**ppp2r4 (Serine/threonine-protein phosphatase 2A activator), Danio rerio**

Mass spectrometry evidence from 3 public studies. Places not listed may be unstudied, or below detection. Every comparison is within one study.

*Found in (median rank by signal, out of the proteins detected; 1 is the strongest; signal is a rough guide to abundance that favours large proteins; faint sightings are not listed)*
- endothelial cells	rank 300 of 2000 (1 study)
- larval trunk	rank 2200 of 5700 (1 study)
- atrium	rank 2300 of 5300 (1 study)
- ventricle	rank 2200 of 5000 (1 study)